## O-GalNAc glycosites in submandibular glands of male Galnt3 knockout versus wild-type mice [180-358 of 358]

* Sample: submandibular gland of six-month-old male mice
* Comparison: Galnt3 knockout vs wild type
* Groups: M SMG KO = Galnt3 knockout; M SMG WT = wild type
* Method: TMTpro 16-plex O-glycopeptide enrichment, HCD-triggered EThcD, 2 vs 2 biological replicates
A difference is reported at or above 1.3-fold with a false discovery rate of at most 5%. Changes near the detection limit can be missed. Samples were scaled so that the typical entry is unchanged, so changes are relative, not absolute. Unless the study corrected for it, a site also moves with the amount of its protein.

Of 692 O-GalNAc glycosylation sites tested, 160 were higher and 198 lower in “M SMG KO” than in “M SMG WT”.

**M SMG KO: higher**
Peptidase inhibitor 16 (Pi16 T280) [Q9ET66]: 1.6×, 2/2 agree; Low-density lipoprotein receptor (Ldlr T67) [P35951]: 1.6×, 2/2 agree; Collagen alpha-1(XV) chain (Col15a1 T440) [O35206]: 1.5×, 2/2 agree; Immunoglobulin superfamily member 10 (Igsf10 T1511) [Q3V1M1]: 1.5×, 2/2 agree; Versican core protein (Vcan T356) [Q62059]: 1.5×, 2/2 agree; Versican core protein (Vcan T1861) [Q62059]: 1.5×, 2/2 agree; Podoplanin (Pdpn T53) [Q62011]: 1.5×, 2/2 agree; Versican core protein (Vcan S2488) [Q62059]: 1.5×, 2/2 agree; Hypoxia up-regulated protein 1 (Hyou1 T964) [Q9JKR6]: 1.5×, 2/2 agree; CD44 antigen (Cd44 S370) [P15379]: 1.5×, 2/2 agree; Collagen alpha-1(XVIII) chain (Col18a1 T216) [P39061]: 1.5×, 2/2 agree; Nidogen-1 (Nid1 T299) [P10493]: 1.5×, 2/2 agree; Versican core protein (Vcan T1635) [Q62059]: 1.5×, 2/2 agree; Protein HEG homolog 1 (Heg1 T201) [E9Q7X6]: 1.5×, 2/2 agree; Chondroitin sulfate proteoglycan 4 (Cspg4 S2208) [Q8VHY0]: 1.5×, 2/2 agree; Pro-epidermal growth factor (Egf S952) [P01132]: 1.5×, 2/2 agree; Versican core protein (Vcan S995) [Q62059]: 1.5×, 2/2 agree; Fractalkine (Cx3cl1 S168) [O35188]: 1.5×, 2/2 agree; Versican core protein (Vcan T2967) [Q62059]: 1.5×, 2/2 agree; Golgi integral membrane protein 4 (Golim4 S359) [Q8BXA1]: 1.5×, 2/2 agree; Kininogen-1 (Kng1 S577) [O08677]: 1.5×, 2/2 agree; Versican core protein (Vcan S492) [Q62059]: 1.5×, 2/2 agree; Basement membrane-specific heparan sulfate proteoglycan core protein (Hspg2 S2044) [Q05793]: 1.5×, 2/2 agree; Chondroitin sulfate proteoglycan 4 (Cspg4 T2200) [Q8VHY0]: 1.5×, 2/2 agree; Versican core protein (Vcan T2860) [Q62059]: 1.4×, 2/2 agree; Collagen alpha-1(XV) chain (Col15a1 T417) [O35206]: 1.4×, 2/2 agree; Fractalkine (Cx3cl1 T169) [O35188]: 1.4×, 2/2 agree; Versican core protein (Vcan T1207) [Q62059]: 1.4×, 2/2 agree.
Versican core protein (Vcan T3006) [Q62059]: 1.4×, 2/2 agree; Vesicular acetylcholine transporter (Slc18a3 T72) [O35304]: 1.4×, 2/2 agree; Versican core protein (Vcan T2375) [Q62059]: 1.4×, 2/2 agree; Versican core protein (Vcan S2697) [Q62059]: 1.4×, 2/2 agree; Endoplasmic reticulum resident protein 44 (Erp44 T369) [Q9D1Q6]: 1.4×, 2/2 agree; Versican core protein (Vcan T3045) [Q62059]: 1.4×, 2/2 agree; Alpha-mannosidase 2 (Man2a1 S80) [P27046]: 1.4×, 2/2 agree; Armadillo-like helical domain-containing protein 4 (Armh4 S507) [Q8BT18]: 1.4×, 2/2 agree; Microfibrillar-associated protein 5 (Mfap5 T39) [Q9QZJ6]: 1.4×, 2/2 agree; Hypoxia up-regulated protein 1 (Hyou1 T580) [Q9JKR6]: 1.4×, 2/2 agree; Versican core protein (Vcan S579) [Q62059]: 1.4×, 2/2 agree; Trans-Golgi network integral membrane protein 1 (Tgoln1 S268) [Q62313]: 1.4×, 2/2 agree; SPARC-like protein 1 (Sparcl1 T106) [P70663]: 1.4×, 2/2 agree; Versican core protein (Vcan T2767) [Q62059]: 1.4×, 2/2 agree; Nidogen-2 (Nid2 T419) [O88322]: 1.4×, 2/2 agree; Collagen alpha-1(XVIII) chain (Col18a1 T765) [P39061]: 1.4×, 2/2 agree; Microfibrillar-associated protein 2 (Mfap2 T87) [P55002]: 1.4×, 2/2 agree; Peptidase inhibitor 16 (Pi16 S408) [Q9ET66]: 1.4×, 2/2 agree; Nidogen-2 (Nid2 T433) [O88322]: 1.4×, 2/2 agree; Collagen alpha-1(XV) chain (Col15a1 S508) [O35206]: 1.4×, 2/2 agree; Collagen alpha-1(XV) chain (Col15a1 T428) [O35206]: 1.4×, 2/2 agree; C-X-C motif chemokine 16 (Cxcl16 S143) [Q8BSU2]: 1.4×, 2/2 agree; Versican core protein (Vcan S741) [Q62059]: 1.4×, 2/2 agree; Keratinocyte-associated transmembrane protein 2 (Kct2 T70) [Q8K201]: 1.4×, 2/2 agree; Endosialin (Cd248 T613) [Q91V98]: 1.4×, 2/2 agree; MANSC domain-containing protein 1 (Mansc1 T283) [Q9CR33]: 1.4×, 2/2 agree; Versican core protein (Vcan T2698) [Q62059]: 1.3×, 2/2 agree; Versican core protein (Vcan T1197) [Q62059]: 1.3×, 2/2 agree.
Peptidase inhibitor 16 (Pi16 S458) [Q9ET66]: 1.3×, 2/2 agree; Receptor-type tyrosine-protein phosphatase zeta (Ptprz1 T524) [B9EKR1]: 1.3×, 2/2 agree; Peptidase inhibitor 16 (Pi16 S300) [Q9ET66]: 1.3×, 2/2 agree; Matrix metalloproteinase-19 (Mmp19 T500) [Q9JHI0]: 1.3×, 2/2 agree; Endosialin (Cd248 T677) [Q91V98]: 1.3×, 2/2 agree; Collagen alpha-1(XV) chain (Col15a1 S416) [O35206]: 1.3×, 2/2 agree; Keratinocyte-associated transmembrane protein 2 (Kct2 S103) [Q8K201]: 1.3×, 2/2 agree; Soluble scavenger receptor cysteine-rich domain-containing protein SSC5D (Ssc5d T450) [Q8BV57]: 1.3×, 2/2 agree; Frizzled-1 (Fzd1 T234) [O70421]: 1.3×, 2/2 agree; Membrane protein FAM174A (Fam174a S91) [Q9D3L0]: 1.3×, 2/2 agree; Neurosecretory protein VGF (Vgf S96) [Q0VGU4]: 1.3×, 2/2 agree; Endosialin (Cd248 T554) [Q91V98]: 1.3×, 2/2 agree; Fibulin-2 (Fbln2 T377) [P37889]: 1.3×, 2/2 agree; Adhesion G protein-coupled receptor L2 (Adgrl2 T412) [Q8JZZ7]: 1.3×, 2/2 agree; Soluble scavenger receptor cysteine-rich domain-containing protein SSC5D (Ssc5d T746) [Q8BV57]: 1.3×, 2/2 agree.

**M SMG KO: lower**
Neogenin (Neo1 T465) [P97798]: 1.9×, 2/2 agree; Coagulation factor V (F5 T1378) [O88783]: 1.9×, 2/2 agree; Sulfhydryl oxidase 1 (Qsox1 T652) [Q8BND5]: 1.9×, 2/2 agree; Beta-nerve growth factor (Ngf T96) [P01139]: 1.9×, 2/2 agree; Pro-epidermal growth factor (Egf T826) [P01132]: 1.9×, 2/2 agree; Adhesion G protein-coupled receptor E5 (Adgre5 T135) [Q9Z0M6]: 1.9×, 2/2 agree; Amyloid beta precursor like protein 1 (Aplp1 S219) [Q03157]: 1.9×, 2/2 agree; Amyloid-beta precursor protein (App T633) [P12023]: 1.9×, 2/2 agree.
Solute carrier family 2, facilitated glucose transporter member 12 (Slc2a12 T439) [Q8BFW9]: 1.9×, 2/2 agree; Transport and Golgi organization protein 1 homolog (Mia3 T1070) [Q8BI84]: 1.8×, 2/2 agree; Plasma protease C1 inhibitor (Serping1 T31) [P97290]: 1.8×, 2/2 agree; Dystroglycan 1 (Dag1 T732) [Q62165]: 1.8×, 2/2 agree; Mucin-13 (Muc13 T231) [P19467]: 1.8×, 2/2 agree; Apolipoprotein F (Apof T276) [Q91V80]: 1.8×, 2/2 agree; Mucin-like protein 2 (Mucl2 T32) [P02815]: 1.8×, 2/2 agree; Beta-1 adrenergic receptor (Adrb1 S41) [P34971]: 1.8×, 2/2 agree.
CD99 antigen-like protein 2 (Cd99l2 T82) [Q8BIF0]: 1.8×, 2/2 agree; Solute carrier family 38 member 10 (Slc38a10 S636) [Q5I012]: 1.8×, 2/2 agree; Trans-Golgi network integral membrane protein 1 (Tgoln1 S43) [Q62313]: 1.8×, 2/2 agree; Golgi membrane protein 1 (Golm1 T250) [Q91XA2]: 1.8×, 2/2 agree; Lymphatic vessel endothelial hyaluronic acid receptor 1 (Lyve1 T144) [Q8BHC0]: 1.8×, 2/2 agree; Trem-like transcript 1 protein (Treml1 T147) [Q8K558]: 1.8×, 2/2 agree; WAP four-disulfide core domain protein 2 (Wfdc2 T94) [Q9DAU7]: 1.8×, 2/2 agree; Trans-Golgi network integral membrane protein 1 (Tgoln1 S79) [Q62313]: 1.7×, 2/2 agree.
Trans-Golgi network integral membrane protein 1 (Tgoln1 S230) [Q62313]: 1.7×, 2/2 agree; Proteoglycan 4 (Prg4 T766) [Q9JM99]: 1.7×, 2/2 agree; Inter-alpha-trypsin inhibitor heavy chain H1 (Itih1 T650) [Q61702]: 1.7×, 2/2 agree; Volume-regulated anion channel subunit LRRC8D (Lrrc8d S121) [Q8BGR2]: 1.7×, 2/2 agree; Golgi apparatus protein 1 (Glg1 T39) [Q61543]: 1.7×, 2/2 agree; Epidermal growth factor-like protein 7 (Egfl7 T191) [Q9QXT5]: 1.6×, 2/2 agree; CD44 antigen (Cd44 T207) [P15379]: 1.6×, 2/2 agree; Sodium/potassium-transporting ATPase subunit gamma (Fxyd2 T19) [Q04646]: 1.6×, 2/2 agree.
Pro-adrenomedullin (Adm S51) [P97297]: 1.6×, 2/2 agree; Trans-Golgi network integral membrane protein 1 (Tgoln1 T208) [Q62313]: 1.6×, 2/2 agree; Major facilitator superfamily domain-containing protein 6-like (Mfsd6l T133) [Q8R3N2]: 1.6×, 2/2 agree; Solute carrier family 38 member 10 (Slc38a10 S429) [Q5I012]: 1.6×, 2/2 agree; Prolargin (Prelp T39) [Q9JK53]: 1.6×, 2/2 agree; CD44 antigen (Cd44 T623) [P15379]: 1.6×, 2/2 agree; Transport and Golgi organization protein 1 homolog (Mia3 T1023) [Q8BI84]: 1.6×, 2/2 agree; Fetuin-B (Fetub T295) [Q9QXC1]: 1.6×, 2/2 agree.
Tumor necrosis factor receptor superfamily member 16 (Ngfr T215) [Q9Z0W1]: 1.6×, 2/2 agree; Platelet-derived growth factor D (Pdgfd T213) [Q925I7]: 1.5×, 2/2 agree; WAP four-disulfide core domain protein 2 (Wfdc2 T95) [Q9DAU7]: 1.5×, 2/2 agree; Protein YIPF2 (Yipf2 T294) [Q99LP8]: 1.5×, 2/2 agree; Lactadherin (Mfge8 T129) [P21956]: 1.5×, 2/2 agree; Kininogen-1 (Kng1 T150) [O08677]: 1.5×, 2/2 agree; Adhesion G protein-coupled receptor L2 (Adgrl2 T410) [Q8JZZ7]: 1.5×, 2/2 agree; Neural proliferation differentiation and control protein 1 (Npdc1 T136) [Q64322]: 1.5×, 2/2 agree.
Trans-Golgi network integral membrane protein 1 (Tgoln1 S210) [Q62313]: 1.5×, 2/2 agree; Endoplasmic reticulum-Golgi intermediate compartment protein 2 (Ergic2 T154) [Q9CR89]: 1.5×, 2/2 agree; Endoplasmic reticulum mannosyl-oligosaccharide 1,2-alpha-mannosidase (Man1b1 T134) [A2AJ15]: 1.5×, 2/2 agree; EF-hand calcium-binding domain-containing protein 14 (Efcab14 S397) [Q8BGQ6]: 1.5×, 2/2 agree; CD164 sialomucin-like 2 protein (Cd164l2 S113) [Q9D6W7]: 1.5×, 2/2 agree; Endoplasmic reticulum resident protein 44 (Erp44 S380) [Q9D1Q6]: 1.5×, 2/2 agree; Plasma protease C1 inhibitor (Serping1 T124) [P97290]: 1.5×, 2/2 agree; Amyloid-beta precursor protein (App T602) [P12023]: 1.5×, 2/2 agree.
Amyloid beta precursor like protein 2 (Aplp2 T289) [Q06335]: 1.5×, 2/2 agree; Neural proliferation differentiation and control protein 1 (Npdc1 T119) [Q64322]: 1.5×, 2/2 agree; Protein crumbs homolog 3 (Crb3 T33) [Q8QZT4]: 1.5×, 2/2 agree; Solute carrier family 38 member 10 (Slc38a10 S1047) [Q5I012]: 1.5×, 2/2 agree; Repulsive guidance molecule A (Rgma S345) [Q6PCX7]: 1.5×, 2/2 agree; Alpha-1,3-mannosyl-glycoprotein 4-beta-N-acetylglucosaminyltransferase A (Mgat4a T64) [Q812G0]: 1.5×, 2/2 agree; Endoplasmic reticulum-Golgi intermediate compartment protein 3 (Ergic3 T130) [Q9CQE7]: 1.5×, 2/2 agree; Stromelysin-1 (Mmp3 T267) [P28862]: 1.5×, 2/2 agree.
Glycoprotein integral membrane protein 1 (Ginm1 T26) [Q91WR6]: 1.5×, 2/2 agree; Golgi apparatus protein 1 (Glg1 S52) [Q61543]: 1.5×, 2/2 agree; Insulin receptor (Insr S775) [P15208]: 1.4×, 2/2 agree; Sodium/bile acid cotransporter 5 (Slc10a5 T82) [Q5PT54]: 1.4×, 2/2 agree; Thrombospondin type-1 domain-containing protein 7A (Thsd7a T1568) [Q69ZU6]: 1.4×, 2/2 agree; TGF-beta receptor type-1 (Tgfbr1 T109) [Q64729]: 1.4×, 2/2 agree; MANSC domain-containing protein 1 (Mansc1 T225) [Q9CR33]: 1.4×, 2/2 agree; FXYD domain-containing ion transport regulator 5 (Fxyd5 T75) [P97808]: 1.4×, 2/2 agree.
Macrophage mannose receptor 1 (Mrc1 T1220) [Q61830]: 1.4×, 2/2 agree; Adipocyte enhancer-binding protein 1 (Aebp1 T169) [Q640N1]: 1.4×, 2/2 agree; Plasma protease C1 inhibitor (Serping1 S30) [P97290]: 1.4×, 2/2 agree; Plasma protease C1 inhibitor (Serping1 T123) [P97290]: 1.4×, 2/2 agree; Vitronectin (Vtn T114) [P29788]: 1.4×, 2/2 agree; Adipocyte enhancer-binding protein 1 (Aebp1 T1040) [Q640N1]: 1.4×, 2/2 agree; MANSC domain-containing protein 1 (Mansc1 T267) [Q9CR33]: 1.4×, 2/2 agree; Collagen alpha-2(IV) chain (Col4a2 T263) [P08122]: 1.4×, 2/2 agree.
Aminopeptidase Q (Lvrn T76) [Q2KHK3]: 1.4×, 2/2 agree; Sulfhydryl oxidase 1 (Qsox1 T563) [Q8BND5]: 1.4×, 2/2 agree; Hepatocyte growth factor activator serine protease (Hgfac S89) [Q9R098]: 1.4×, 2/2 agree; Xylosyl- and glucuronyltransferase LARGE2 (Large2 T365) [Q5XPT3]: 1.4×, 2/2 agree; Collagen alpha-1(XXVIII) chain (Col28a1 T1070) [Q2UY11]: 1.4×, 2/2 agree; Collagen alpha-1(V) chain (Col5a1 T366) [O88207]: 1.4×, 2/2 agree; von Willebrand factor (Vwf T1468) [Q8CIZ8]: 1.4×, 2/2 agree; Prostate androgen-regulated mucin-like protein 1 homolog (Parm1 T73) [Q923D3]: 1.4×, 2/2 agree.
Sulfhydryl oxidase 1 (Qsox1 T282) [Q8BND5]: 1.4×, 2/2 agree; Trans-Golgi network integral membrane protein 1 (Tgoln1 T234) [Q62313]: 1.4×, 2/2 agree; Membrane protein FAM174A (Fam174a S71) [Q9D3L0]: 1.4×, 2/2 agree; Prostate androgen-regulated mucin-like protein 1 homolog (Parm1 T178) [Q923D3]: 1.4×, 2/2 agree; WAP four-disulfide core domain protein 2 (Wfdc2 T91) [Q9DAU7]: 1.4×, 2/2 agree; Nucleobindin-2 (Nucb2 S408) [P81117]: 1.4×, 2/2 agree; Solute carrier family 38 member 10 (Slc38a10 T769) [Q5I012]: 1.3×, 2/2 agree; Protein shisa-5 (Shisa5 S78) [Q9D7I0]: 1.3×, 2/2 agree.
von Willebrand factor (Vwf T1477) [Q8CIZ8]: 1.3×, 2/2 agree; Vitronectin (Vtn T97) [P29788]: 1.3×, 2/2 agree; Uncharacterized protein KIAA2013 (Kiaa2013 S173) [Q91X21]: 1.3×, 2/2 agree; Trans-Golgi network integral membrane protein 1 (Tgoln1 S231) [Q62313]: 1.3×, 2/2 agree; Solute carrier family 38 member 10 (Slc38a10 S819) [Q5I012]: 1.3×, 2/2 agree; Amyloid-beta precursor protein (App T352) [P12023]: 1.3×, 2/2 agree; Hepatocyte growth factor activator serine protease (Hgfac S90) [Q9R098]: 1.3×, 2/2 agree; Protein GPR108 (Gpr108 T184) [Q91WD0]: 1.3×, 2/2 agree.
Golgi membrane protein 1 (Golm1 S238) [Q91XA2]: 1.3×, 2/2 agree; Adipocyte enhancer-binding protein 1 (Aebp1 S182) [Q640N1]: 1.3×, 2/2 agree; Collagen alpha-1(XI) chain (Col11a1 T506) [Q61245]: 1.3×, 2/2 agree; EF-hand calcium-binding domain-containing protein 14 (Efcab14 T393) [Q8BGQ6]: 1.3×, 2/2 agree.